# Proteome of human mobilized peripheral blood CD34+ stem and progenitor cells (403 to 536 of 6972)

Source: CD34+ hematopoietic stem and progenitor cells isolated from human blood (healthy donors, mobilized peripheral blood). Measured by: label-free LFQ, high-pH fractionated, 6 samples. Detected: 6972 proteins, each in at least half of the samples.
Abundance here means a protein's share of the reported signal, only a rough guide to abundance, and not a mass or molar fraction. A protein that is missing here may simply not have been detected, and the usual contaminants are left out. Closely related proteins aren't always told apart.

| gene | name | abundance (%) |
| --- | --- | --- |
| PSMA6 | Proteasome subunit alpha type-6 | 0.053 |
| NHERF1 | Na(+)/H(+) exchange regulatory cofactor NHE-RF1 | 0.053 |
| SNRNP70 | U1 small nuclear ribonucleoprotein 70 kDa | 0.053 |
| VDAC2 | Non-selective voltage-gated ion channel VDAC2 | 0.053 |
| HBB | Hemoglobin subunit beta | 0.052 |
| PGM2 | Phosphopentomutase | 0.052 |
| AARS1 | Alanine--tRNA ligase, cytoplasmic | 0.052 |
| TXNDC5 | Thioredoxin domain-containing protein 5 | 0.052 |
| PPP2R1A | Serine/threonine-protein phosphatase 2A 65 kDa regulatory subunit A alpha isoform | 0.052 |
| LARS1 | Leucine--tRNA ligase, cytoplasmic | 0.052 |
| RPS25 | Small ribosomal subunit protein eS25 | 0.052 |
| VPS35 | Vacuolar protein sorting-associated protein 35 | 0.052 |
| RPL30 | Large ribosomal subunit protein eL30 | 0.052 |
| SAMHD1 | Deoxynucleoside triphosphate triphosphohydrolase SAMHD1 | 0.052 |
| RBBP4 | Histone-binding protein RBBP4 | 0.051 |
| ADAR | Double-stranded RNA-specific adenosine deaminase | 0.051 |
| CBR1 | Carbonyl reductase [NADPH] 1 | 0.051 |
| VARS1 | Valine--tRNA ligase | 0.051 |
| OGDH | 2-oxoglutarate dehydrogenase complex component E1 | 0.051 |
| TPP2 | Tripeptidyl-peptidase 2 | 0.051 |
| COPB1 | Coatomer subunit beta | 0.051 |
| UBA2 | SUMO-activating enzyme subunit 2 | 0.051 |
| SOD2 | Superoxide dismutase [Mn], mitochondrial | 0.051 |
| SMARCC2 | SWI/SNF complex subunit SMARCC2 | 0.051 |
| PTPRC | Receptor-type tyrosine-protein phosphatase C | 0.051 |
| SDHA | Succinate dehydrogenase [ubiquinone] flavoprotein subunit, mitochondrial | 0.051 |
| EFHD2 | EF-hand domain-containing protein D2 | 0.051 |
| GCN1 | Stalled ribosome sensor GCN1 | 0.051 |
| SERPINB6 | Serpin B6 | 0.051 |
| SEPTIN9 | Septin-9 | 0.05 |
| FARSB | Phenylalanine--tRNA ligase beta subunit | 0.05 |
| FEN1 | Flap endonuclease 1 | 0.05 |
| RPL31 | Large ribosomal subunit protein eL31 | 0.05 |
| DDX21 | Nucleolar RNA helicase 2 | 0.05 |
| GMFG | Glia maturation factor gamma | 0.05 |
| MIF | Macrophage migration inhibitory factor | 0.05 |
| CAPN1 | Calpain-1 catalytic subunit | 0.05 |
| HNRNPUL1 | Heterogeneous nuclear ribonucleoprotein U-like protein 1 | 0.05 |
| ESYT1 | Extended synaptotagmin-1 | 0.05 |
| DDX3X | ATP-dependent RNA helicase DDX3X | 0.05 |
| FKBP3 | Peptidyl-prolyl cis-trans isomerase FKBP3 | 0.049 |
| ACIN1 | Apoptotic chromatin condensation inducer in the nucleus | 0.049 |
| ALDH9A1 | 4-trimethylaminobutyraldehyde dehydrogenase | 0.049 |
| BCLAF1 | Bcl-2-associated transcription factor 1 | 0.049 |
| ELAVL1 | ELAV-like protein 1 | 0.049 |
| ABCE1 | ATP-binding cassette sub-family E member 1 | 0.049 |
| NUCKS1 | Nuclear ubiquitous casein and cyclin-dependent kinase substrate 1 | 0.049 |
| ITGB2 | Integrin beta-2 | 0.049 |
| UQCRC1 | Cytochrome b-c1 complex subunit 1, mitochondrial | 0.049 |
| SF1 | Splicing factor 1 | 0.048 |
| DNAJC8 | DnaJ homolog subfamily C member 8 | 0.048 |
| RPL29 | Large ribosomal subunit protein eL29 | 0.048 |
| SNRPD2 | Small nuclear ribonucleoprotein Sm D2 | 0.048 |
| SF3A1 | Splicing factor 3A subunit 1 | 0.048 |
| FHL1 | Four and a half LIM domains protein 1 | 0.048 |
| RARS1 | Arginine--tRNA ligase, cytoplasmic | 0.048 |
| APRT | Adenine phosphoribosyltransferase | 0.047 |
| ANXA11 | Annexin A11 | 0.047 |
| NNT | NAD(P) transhydrogenase, mitochondrial | 0.047 |
| HMGN1 | Non-histone chromosomal protein HMG-14 | 0.047 |
| FSCN1 | Fascin | 0.047 |
| ALDH2 | Aldehyde dehydrogenase, mitochondrial | 0.047 |
| MAP4 | Microtubule-associated protein 4 | 0.047 |
| CNBP | CCHC-type zinc finger nucleic acid binding protein | 0.047 |
| ARHGEF2 | Rho guanine nucleotide exchange factor 2 | 0.046 |
| LRRFIP1 | Leucine-rich repeat flightless-interacting protein 1 | 0.046 |
| VASP | Vasodilator-stimulated phosphoprotein | 0.046 |
| TOP1 | DNA topoisomerase 1 | 0.046 |
| KTN1 | Kinectin | 0.046 |
| SHMT2 | Serine hydroxymethyltransferase, mitochondrial | 0.046 |
| DECR1 | 2,4-dienoyl-CoA reductase [(3E)-enoyl-CoA-producing], mitochondrial | 0.046 |
| SLC25A6 | ADP/ATP translocase 3 | 0.046 |
| RRBP1 | Ribosome-binding protein 1 | 0.046 |
| ECHS1 | Enoyl-CoA hydratase, mitochondrial | 0.046 |
| PSMD11 | 26S proteasome non-ATPase regulatory subunit 11 | 0.045 |
| HDGF | Hepatoma-derived growth factor | 0.045 |
| ALDOC | Fructose-bisphosphate aldolase C | 0.045 |
| USP5 | Ubiquitin carboxyl-terminal hydrolase 5 | 0.045 |
| NOLC1 | Nucleolar and coiled-body phosphoprotein 1 | 0.045 |
| NAP1L4 | Nucleosome assembly protein 1-like 4 | 0.045 |
| CALM1 | Calmodulin | 0.045 |
| PSMA4 | Proteasome subunit alpha type-4 | 0.045 |
| ACAA2 | 3-ketoacyl-CoA thiolase, mitochondrial | 0.045 |
| GATD3 | Glutamine amidotransferase-like class 1 domain-containing protein 3, mitochondrial | 0.045 |
| PSIP1 | PC4 and SFRS1-interacting protein | 0.044 |
| PCNP | PEST proteolytic signal-containing nuclear protein | 0.044 |
| RPL14 | Large ribosomal subunit protein eL14 | 0.044 |
| DCTN1 | Dynactin subunit 1 | 0.044 |
| RPS10 | Small ribosomal subunit protein eS10 | 0.044 |
| SH3BGRL | Adapter SH3BGRL | 0.044 |
| ELMO1 | Engulfment and cell motility protein 1 | 0.044 |
| HK1 | Hexokinase-1 | 0.044 |
| COTL1 | Coactosin-like protein | 0.044 |
| STK10 | Serine/threonine-protein kinase 10 | 0.043 |
| ARPC4 | Actin-related protein 2/3 complex subunit 4 | 0.043 |
| RBBP7 | Histone-binding protein RBBP7 | 0.043 |
| DDAH2 | Putative hydrolase DDAH2 | 0.043 |
| MTA2 | Metastasis-associated protein MTA2 | 0.043 |
| UBTF | Nucleolar transcription factor 1 | 0.043 |
| SMCHD1 | Structural maintenance of chromosomes flexible hinge domain-containing protein 1 | 0.043 |
| CDC42 | Cell division control protein 42 homolog | 0.043 |
| MSH6 | DNA mismatch repair protein Msh6 | 0.043 |
| SRSF7 | Serine/arginine-rich splicing factor 7 | 0.043 |
| LRRC47 | Leucine-rich repeat-containing protein 47 | 0.043 |
| HSD17B4 | Peroxisomal multifunctional enzyme type 2 | 0.043 |
| U2AF2 | Splicing factor U2AF 65 kDa subunit | 0.043 |
| PSMC6 | 26S proteasome regulatory subunit 10B | 0.043 |
| SARNP | SAP domain-containing ribonucleoprotein | 0.042 |
| PSMD2 | 26S proteasome non-ATPase regulatory subunit 2 | 0.042 |
| ATP6V1B2 | V-type proton ATPase subunit B, brain isoform | 0.042 |
| H2AZ1/H2AZ2 | Histone H2A.Z | 0.042 |
| HSPA6 | Heat shock 70 kDa protein 6 | 0.042 |
| ALDH1A1 | Aldehyde dehydrogenase 1A1 | 0.042 |
| EIF3B | Eukaryotic translation initiation factor 3 subunit B | 0.042 |
| IARS1 | Isoleucine--tRNA ligase, cytoplasmic | 0.041 |
| DBNL | Drebrin-like protein | 0.041 |
| ARCN1 | Coatomer subunit delta | 0.041 |
| PSAP | Prosaposin | 0.041 |
| TRA2B | Transformer-2 protein homolog beta | 0.041 |
| CBX3 | Chromobox protein homolog 3 | 0.041 |
| PSMC2 | 26S proteasome regulatory subunit 7 | 0.041 |
| ERP29 | Endoplasmic reticulum resident protein 29 | 0.041 |
| PCMT1 | Protein-L-isoaspartate(D-aspartate) O-methyltransferase | 0.041 |
| CDC5L | Cell division cycle 5-like protein | 0.041 |
| CES1 | Liver carboxylesterase 1 | 0.041 |
| SYK | Tyrosine-protein kinase SYK | 0.041 |
| MAPRE1 | Microtubule-associated protein RP/EB family member 1 | 0.041 |
| PSMC4 | 26S proteasome regulatory subunit 6B | 0.041 |
| SNRPD3 | Small nuclear ribonucleoprotein Sm D3 | 0.041 |
| SRRT | Serrate RNA effector molecule homolog | 0.041 |
| RPS27L | Ribosomal protein eS27-like | 0.04 |
| ARPC3 | Actin-related protein 2/3 complex subunit 3 | 0.04 |
| MAT2A | S-adenosylmethionine synthase isoform type-2 | 0.04 |
| PSMD1 | 26S proteasome non-ATPase regulatory subunit 1 | 0.04 |